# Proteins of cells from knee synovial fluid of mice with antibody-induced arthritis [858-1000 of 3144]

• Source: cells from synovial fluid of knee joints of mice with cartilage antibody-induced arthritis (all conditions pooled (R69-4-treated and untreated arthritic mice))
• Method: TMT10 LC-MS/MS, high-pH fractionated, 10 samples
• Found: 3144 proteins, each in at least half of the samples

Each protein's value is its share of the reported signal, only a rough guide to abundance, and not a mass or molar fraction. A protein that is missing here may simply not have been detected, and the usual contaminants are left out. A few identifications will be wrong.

{"Gene": "Eif4h", "Protein id": "Q9WUK2", "Description": "Eukaryotic translation initiation factor 4H", "Amount (ppm)": 260}
{"Gene": "Serbp1", "Protein id": "Q9CY58", "Description": "SERPINE1 mRNA-binding protein 1", "Amount (ppm)": 260}
{"Gene": "Dld", "Protein id": "O08749", "Description": "Dihydrolipoyl dehydrogenase, mitochondrial", "Amount (ppm)": 260}
{"Gene": "Prkcsh", "Protein id": "O08795", "Description": "Glucosidase 2 subunit beta", "Amount (ppm)": 260}
{"Gene": "Eif3l", "Protein id": "Q8QZY1", "Description": "Eukaryotic translation initiation factor 3 subunit L", "Amount (ppm)": 260}
{"Gene": "Usp15", "Protein id": "Q8R5H1", "Description": "Ubiquitin carboxyl-terminal hydrolase 15", "Amount (ppm)": 260}
{"Gene": "Ranbp1", "Protein id": "P34022", "Description": "Ran-specific GTPase-activating protein", "Amount (ppm)": 260}
{"Gene": "Abi1", "Protein id": "B7ZCU2", "Description": "Abl interactor 1", "Amount (ppm)": 260}
{"Gene": "Phgdh", "Protein id": "Q61753", "Description": "D-3-phosphoglycerate dehydrogenase", "Amount (ppm)": 260}
{"Gene": "Prpf40a", "Protein id": "Q9R1C7", "Description": "Pre-mRNA-processing factor 40 homolog A", "Amount (ppm)": 260}
{"Gene": "Rab10", "Protein id": "P61027", "Description": "Ras-related protein Rab-10", "Amount (ppm)": 260}
{"Gene": "Fmo5", "Protein id": "P97872", "Description": "Flavin-containing monooxygenase 5", "Amount (ppm)": 260}
{"Gene": "Fus", "Protein id": "P56959", "Description": "RNA-binding protein FUS", "Amount (ppm)": 260}
{"Gene": "Cpn2", "Protein id": "Q9DBB9", "Description": "Carboxypeptidase N subunit 2", "Amount (ppm)": 260}
{"Gene": "Erp44", "Protein id": "Q9D1Q6", "Description": "Endoplasmic reticulum resident protein 44", "Amount (ppm)": 260}
{"Gene": "Capns1", "Protein id": "O88456", "Description": "Calpain small subunit 1", "Amount (ppm)": 250}
{"Gene": "Fkbp3", "Protein id": "Q62446", "Description": "Peptidyl-prolyl cis-trans isomerase FKBP3", "Amount (ppm)": 250}
{"Gene": "Ykt6", "Protein id": "Q9CQW1", "Description": "Synaptobrevin homolog YKT6", "Amount (ppm)": 250}
{"Gene": "Tmem30a", "Protein id": "Q8VEK0", "Description": "Cell cycle control protein 50A", "Amount (ppm)": 250}
{"Gene": "Crlf3", "Protein id": "Q9Z2L7", "Description": "Cytokine receptor-like factor 3", "Amount (ppm)": 250}
{"Gene": "Npc2", "Protein id": "Q9Z0J0", "Description": "NPC intracellular cholesterol transporter 2", "Amount (ppm)": 250}
{"Gene": "Ppp6c", "Protein id": "Q9CQR6", "Description": "Serine/threonine-protein phosphatase 6 catalytic subunit", "Amount (ppm)": 250}
{"Gene": "Snx5", "Protein id": "Q9D8U8", "Description": "Sorting nexin-5", "Amount (ppm)": 250}
{"Gene": "Lman2", "Protein id": "Q9DBH5", "Description": "Vesicular integral-membrane protein VIP36", "Amount (ppm)": 250}
{"Gene": "Nmral1", "Protein id": "Q8K2T1", "Description": "NmrA-like family domain-containing protein 1", "Amount (ppm)": 250}
{"Gene": "Xpnpep1", "Protein id": "Q6P1B1", "Description": "Xaa-Pro aminopeptidase 1", "Amount (ppm)": 250}
{"Gene": "Cul3", "Protein id": "Q9JLV5", "Description": "Cullin-3", "Amount (ppm)": 250}
{"Gene": "Dnpep", "Protein id": "Q9Z2W0", "Description": "Aspartyl aminopeptidase", "Amount (ppm)": 250}
{"Gene": "Glod4", "Protein id": "Q9CPV4", "Description": "Glyoxalase domain-containing protein 4", "Amount (ppm)": 250}
{"Gene": "Rpl26", "Protein id": "P61255", "Description": "Large ribosomal subunit protein uL24", "Amount (ppm)": 250}
{"Gene": "Nucb1", "Protein id": "Q02819", "Description": "Nucleobindin-1", "Amount (ppm)": 250}
{"Gene": "Rpia", "Protein id": "P47968", "Description": "Ribose-5-phosphate isomerase", "Amount (ppm)": 250}
{"Gene": "Sh3bgrl", "Protein id": "Q9JJU8", "Description": "Adapter Sh3bgrl", "Amount (ppm)": 250}
{"Gene": "Cmpk1", "Protein id": "Q9DBP5", "Description": "UMP-CMP kinase", "Amount (ppm)": 250}
{"Gene": "Septin9", "Protein id": "Q80UG5", "Description": "Septin-9", "Amount (ppm)": 250}
{"Gene": "Tcea1", "Protein id": "P10711", "Description": "Transcription elongation factor A protein 1", "Amount (ppm)": 250}
{"Gene": "Phb1", "Protein id": "P67778", "Description": "Prohibitin 1", "Amount (ppm)": 250}
{"Gene": "Rsu1", "Protein id": "Q01730", "Description": "Ras suppressor protein 1", "Amount (ppm)": 250}
{"Gene": "Was", "Protein id": "P70315", "Description": "Actin nucleation-promoting factor WAS", "Amount (ppm)": 250}
{"Gene": "Ddx17", "Protein id": "Q501J6", "Description": "Probable ATP-dependent RNA helicase DDX17", "Amount (ppm)": 250}
{"Gene": "Atp2a2", "Protein id": "O55143", "Description": "Sarcoplasmic/endoplasmic reticulum calcium ATPase 2", "Amount (ppm)": 250}
{"Gene": "Rpl13a", "Protein id": "P19253", "Description": "Large ribosomal subunit protein uL13", "Amount (ppm)": 240}
{"Gene": "Serpina1b", "Protein id": "P22599", "Description": "Alpha-1-antitrypsin 1-2", "Amount (ppm)": 240}
{"Gene": "Stfa2", "Protein id": "P35174", "Description": "Stefin-2", "Amount (ppm)": 240}
{"Gene": "Ecm1", "Protein id": "Q61508", "Description": "Extracellular matrix protein 1", "Amount (ppm)": 240}
{"Gene": "Ppp1ca", "Protein id": "P62137", "Description": "Serine/threonine-protein phosphatase PP1-alpha catalytic subunit", "Amount (ppm)": 240}
{"Gene": "Adprh", "Protein id": "P54923", "Description": "ADP-ribosylhydrolase ARH1", "Amount (ppm)": 240}
{"Gene": "Casp8", "Protein id": "O89110", "Description": "Caspase-8", "Amount (ppm)": 240}
{"Gene": "Tufm", "Protein id": "Q8BFR5", "Description": "Elongation factor Tu, mitochondrial", "Amount (ppm)": 240}
{"Gene": "Copg2", "Protein id": "Q9QXK3", "Description": "Coatomer subunit gamma-2", "Amount (ppm)": 240}
{"Gene": "Wasf2", "Protein id": "Q8BH43", "Description": "Actin-binding protein WASF2", "Amount (ppm)": 240}
{"Gene": "Dbi", "Protein id": "P31786", "Description": "Acyl-CoA-binding protein", "Amount (ppm)": 240}
{"Gene": "Arap1", "Protein id": "Q4LDD4", "Description": "Arf-GAP with Rho-GAP domain, ANK repeat and PH domain-containing protein 1", "Amount (ppm)": 240}
{"Gene": "Nme1", "Protein id": "P15532", "Description": "Nucleoside diphosphate kinase A", "Amount (ppm)": 240}
{"Gene": "Fkbp5", "Protein id": "Q64378", "Description": "Peptidyl-prolyl cis-trans isomerase FKBP5", "Amount (ppm)": 240}
{"Gene": "Lims1", "Protein id": "Q99JW4", "Description": "LIM and senescent cell antigen-like-containing domain protein 1", "Amount (ppm)": 240}
{"Gene": "Manf", "Protein id": "Q9CXI5", "Description": "Mesencephalic astrocyte-derived neurotrophic factor", "Amount (ppm)": 240}
{"Gene": "Gsto1", "Protein id": "O09131", "Description": "Glutathione S-transferase omega-1", "Amount (ppm)": 240}
{"Gene": "Prkar1a", "Protein id": "Q9DBC7", "Description": "cAMP-dependent protein kinase type I-alpha regulatory subunit", "Amount (ppm)": 240}
{"Gene": "Hmox2", "Protein id": "O70252", "Description": "Heme oxygenase 2", "Amount (ppm)": 240}
{"Gene": "Rpl18", "Protein id": "P35980", "Description": "Large ribosomal subunit protein eL18", "Amount (ppm)": 240}
{"Gene": "Strap", "Protein id": "Q9Z1Z2", "Description": "Serine-threonine kinase receptor-associated protein", "Amount (ppm)": 240}
{"Gene": "Nnt", "Protein id": "Q61941", "Description": "NAD(P) transhydrogenase, mitochondrial", "Amount (ppm)": 240}
{"Gene": "Rangap1", "Protein id": "P46061", "Description": "Ran GTPase-activating protein 1", "Amount (ppm)": 240}
{"Gene": "Naa15", "Protein id": "Q80UM3", "Description": "N-alpha-acetyltransferase 15, NatA auxiliary subunit", "Amount (ppm)": 240}
{"Gene": "Snrnp70", "Protein id": "Q62376", "Description": "U1 small nuclear ribonucleoprotein 70 kDa", "Amount (ppm)": 240}
{"Gene": "Stx7", "Protein id": "O70439", "Description": "Syntaxin-7", "Amount (ppm)": 240}
{"Gene": "Acot7", "Protein id": "Q91V12", "Description": "Cytosolic acyl coenzyme A thioester hydrolase", "Amount (ppm)": 240}
{"Gene": "Vbp1", "Protein id": "P61759", "Description": "Prefoldin subunit 3", "Amount (ppm)": 240}
{"Gene": "Sec31a", "Protein id": "Q3UPL0", "Description": "Protein transport protein Sec31A", "Amount (ppm)": 240}
{"Gene": "Tmx3", "Protein id": "Q8BXZ1", "Description": "Protein disulfide-isomerase TMX3", "Amount (ppm)": 240}
{"Gene": "Tmed10", "Protein id": "Q9D1D4", "Description": "Transmembrane emp24 domain-containing protein 10", "Amount (ppm)": 240}
{"Gene": "Ddx6", "Protein id": "P54823", "Description": "Probable ATP-dependent RNA helicase DDX6", "Amount (ppm)": 230}
{"Gene": "Plscr1", "Protein id": "Q9JJ00", "Description": "Phospholipid scramblase 1", "Amount (ppm)": 230}
{"Gene": "Sh3bp1", "Protein id": "A2A5V3", "Description": "SH3 domain-binding protein 1", "Amount (ppm)": 230}
{"Gene": "Esyt2", "Protein id": "Q3TZZ7", "Description": "Extended synaptotagmin-2", "Amount (ppm)": 230}
{"Gene": "Lpcat2", "Protein id": "Q8BYI6", "Description": "Lysophosphatidylcholine acyltransferase 2", "Amount (ppm)": 230}
{"Gene": "Slpi", "Protein id": "P97430", "Description": "Antileukoproteinase", "Amount (ppm)": 230}
{"Gene": "Basp1", "Protein id": "Q91XV3", "Description": "Brain acid soluble protein 1", "Amount (ppm)": 230}
{"Gene": "Ptpn1", "Protein id": "P35821", "Description": "Tyrosine-protein phosphatase non-receptor type 1", "Amount (ppm)": 230}
{"Gene": "Eif1ax/Eif1a", "Protein id": "Q8BMJ3", "Description": "Eukaryotic translation initiation factor 1A, X-chromosomal", "Amount (ppm)": 230}
{"Gene": "Tra2b", "Protein id": "P62996", "Description": "Transformer-2 protein homolog beta", "Amount (ppm)": 230}
{"Gene": "Mfge8", "Protein id": "P21956", "Description": "Lactadherin", "Amount (ppm)": 230}
{"Gene": "Azgp1", "Protein id": "Q64726", "Description": "Zinc-alpha-2-glycoprotein", "Amount (ppm)": 230}
{"Gene": "Smc4", "Protein id": "Q8CG47", "Description": "Structural maintenance of chromosomes protein 4", "Amount (ppm)": 230}
{"Gene": "Rpl24", "Protein id": "Q8BP67", "Description": "Large ribosomal subunit protein eL24", "Amount (ppm)": 230}
{"Gene": "C5ar1", "Protein id": "P30993", "Description": "C5a anaphylatoxin chemotactic receptor 1", "Amount (ppm)": 230}
{"Gene": "Psmb3", "Protein id": "Q9R1P1", "Description": "Proteasome subunit beta type-3", "Amount (ppm)": 230}
{"Gene": "Eif3j1/Eif3j2", "Protein id": "Q3UGC7", "Description": "Eukaryotic translation initiation factor 3 subunit J-A", "Amount (ppm)": 230}
{"Gene": "Cd9", "Protein id": "P40240", "Description": "CD9 antigen", "Amount (ppm)": 230}
{"Gene": "Rap2c", "Protein id": "Q8BU31", "Description": "Ras-related protein Rap-2c", "Amount (ppm)": 230}
{"Gene": "Ist1", "Protein id": "Q9CX00", "Description": "IST1 homolog", "Amount (ppm)": 230}
{"Gene": "Rac1/Rac3", "Protein id": "P63001", "Description": "Ras-related C3 botulinum toxin substrate 1", "Amount (ppm)": 230}
{"Gene": "Magohb/Magoh", "Protein id": "Q9CQL1", "Description": "Protein mago nashi homolog 2", "Amount (ppm)": 230}
{"Gene": "Ifi47", "Protein id": "Q99M59", "Description": "Interferon gamma inducible protein 47", "Amount (ppm)": 230}
{"Gene": "Adss2", "Protein id": "P46664", "Description": "Adenylosuccinate synthetase isozyme 2", "Amount (ppm)": 230}
{"Gene": "Tpd52l2", "Protein id": "Q9CYZ2", "Description": "Tumor protein D54", "Amount (ppm)": 230}
{"Gene": "Ugt1a7", "Protein id": "Q6ZQM8", "Description": "UDP-glucuronosyltransferase 1A7", "Amount (ppm)": 230}
{"Gene": "Ppp2r5a", "Protein id": "Q6PD03", "Description": "Serine/threonine-protein phosphatase 2A 56 kDa regulatory subunit alpha isoform", "Amount (ppm)": 230}
{"Gene": "Actbl2", "Protein id": "Q8BFZ3", "Description": "Beta-actin-like protein 2", "Amount (ppm)": 230}
{"Gene": "Elavl1", "Protein id": "P70372", "Description": "ELAV-like protein 1", "Amount (ppm)": 230}
{"Gene": "Prkar2b", "Protein id": "P31324", "Description": "cAMP-dependent protein kinase type II-beta regulatory subunit", "Amount (ppm)": 230}
{"Gene": "Rpl11", "Protein id": "Q9CXW4", "Description": "Large ribosomal subunit protein uL5", "Amount (ppm)": 230}
{"Gene": "Alox5ap", "Protein id": "P30355", "Description": "Arachidonate 5-lipoxygenase-activating protein", "Amount (ppm)": 230}
{"Gene": "Ptpn12", "Protein id": "P35831", "Description": "Tyrosine-protein phosphatase non-receptor type 12", "Amount (ppm)": 230}
{"Gene": "Hnrnpll", "Protein id": "Q921F4", "Description": "Heterogeneous nuclear ribonucleoprotein L-like", "Amount (ppm)": 230}
{"Gene": "Rdh12", "Protein id": "Q8BYK4", "Description": "Retinol dehydrogenase 12", "Amount (ppm)": 230}
{"Gene": "Hars1", "Protein id": "Q61035", "Description": "Histidine--tRNA ligase, cytoplasmic", "Amount (ppm)": 230}
{"Gene": "Atp5po", "Protein id": "Q9DB20", "Description": "ATP synthase peripheral stalk subunit OSCP, mitochondrial", "Amount (ppm)": 220}
{"Gene": "Rpl35a", "Protein id": "O55142", "Description": "Large ribosomal subunit protein eL33", "Amount (ppm)": 220}
{"Gene": "Gnpda1", "Protein id": "O88958", "Description": "Glucosamine-6-phosphate deaminase 1", "Amount (ppm)": 220}
{"Gene": "Ybx1", "Protein id": "P62960", "Description": "Y-box-binding protein 1", "Amount (ppm)": 220}
{"Gene": "Sdha", "Protein id": "Q8K2B3", "Description": "Succinate dehydrogenase [ubiquinone] flavoprotein subunit, mitochondrial", "Amount (ppm)": 220}
{"Gene": "C6", "Protein id": "E9Q6D8", "Description": "Complement component C6", "Amount (ppm)": 220}
{"Gene": "Etfa", "Protein id": "Q99LC5", "Description": "Electron transfer flavoprotein subunit alpha, mitochondrial", "Amount (ppm)": 220}
{"Gene": "Idh2", "Protein id": "P54071", "Description": "Isocitrate dehydrogenase [NADP], mitochondrial", "Amount (ppm)": 220}
{"Gene": "Psip1", "Protein id": "Q99JF8", "Description": "PC4 and SFRS1-interacting protein", "Amount (ppm)": 220}
{"Gene": "Psmc5", "Protein id": "P62196", "Description": "26S proteasome regulatory subunit 8", "Amount (ppm)": 220}
{"Gene": "Snca", "Protein id": "O55042", "Description": "Alpha-synuclein", "Amount (ppm)": 220}
{"Gene": "Ube2m", "Protein id": "P61082", "Description": "NEDD8-conjugating enzyme Ubc12", "Amount (ppm)": 220}
{"Gene": "Nans", "Protein id": "Q99J77", "Description": "N-acetylneuraminate-9-phosphate synthase", "Amount (ppm)": 220}
{"Gene": "Gspt1", "Protein id": "Q8R050", "Description": "Eukaryotic peptide chain release factor GTP-binding subunit ERF3A", "Amount (ppm)": 220}
{"Gene": "Chd4", "Protein id": "Q6PDQ2", "Description": "Chromodomain-helicase-DNA-binding protein 4", "Amount (ppm)": 220}
{"Gene": "Septin11", "Protein id": "Q8C1B7", "Description": "Septin-11", "Amount (ppm)": 220}
{"Gene": "Lypla2", "Protein id": "Q9WTL7", "Description": "Acyl-protein thioesterase 2", "Amount (ppm)": 220}
{"Gene": "Marcks", "Protein id": "P26645", "Description": "Myristoylated alanine-rich C-kinase substrate", "Amount (ppm)": 220}
{"Gene": "Tlr2", "Protein id": "Q9QUN7", "Description": "Toll-like receptor 2", "Amount (ppm)": 220}
{"Gene": "Ctbp1", "Protein id": "O88712", "Description": "C-terminal-binding protein 1", "Amount (ppm)": 220}
{"Gene": "Nop56", "Protein id": "Q9D6Z1", "Description": "Nucleolar protein 56", "Amount (ppm)": 220}
{"Gene": "Nsfl1c", "Protein id": "Q9CZ44", "Description": "NSFL1 cofactor p47", "Amount (ppm)": 220}
{"Gene": "B2m", "Protein id": "P01887", "Description": "Beta-2-microglobulin", "Amount (ppm)": 220}
{"Gene": "Ppp5c", "Protein id": "Q60676", "Description": "Serine/threonine-protein phosphatase 5", "Amount (ppm)": 220}
{"Gene": "Ethe1", "Protein id": "Q9DCM0", "Description": "Persulfide dioxygenase ETHE1, mitochondrial", "Amount (ppm)": 220}
{"Gene": "Ass1", "Protein id": "P16460", "Description": "Argininosuccinate synthase", "Amount (ppm)": 220}
{"Gene": "Plcb2", "Protein id": "A3KGF7", "Description": "1-phosphatidylinositol 4,5-bisphosphate phosphodiesterase beta-2", "Amount (ppm)": 220}
{"Gene": "Skp1", "Protein id": "Q9WTX5", "Description": "S-phase kinase-associated protein 1", "Amount (ppm)": 220}
{"Gene": "Rasgrp2", "Protein id": "Q9QUG9", "Description": "RAS guanyl-releasing protein 2", "Amount (ppm)": 220}
{"Gene": "Ubr4", "Protein id": "A2AN08", "Description": "E3 ubiquitin-protein ligase UBR4", "Amount (ppm)": 220}
{"Gene": "Cops4", "Protein id": "O88544", "Description": "COP9 signalosome complex subunit 4", "Amount (ppm)": 220}
{"Gene": "Spn", "Protein id": "P15702", "Description": "Leukosialin", "Amount (ppm)": 220}
{"Gene": "Sugt1", "Protein id": "Q9CX34", "Description": "Protein SGT1 homolog", "Amount (ppm)": 220}
{"Gene": "Cbl", "Protein id": "P22682", "Description": "E3 ubiquitin-protein ligase CBL", "Amount (ppm)": 220}
{"Gene": "Psmd6", "Protein id": "Q99JI4", "Description": "26S proteasome non-ATPase regulatory subunit 6", "Amount (ppm)": 220}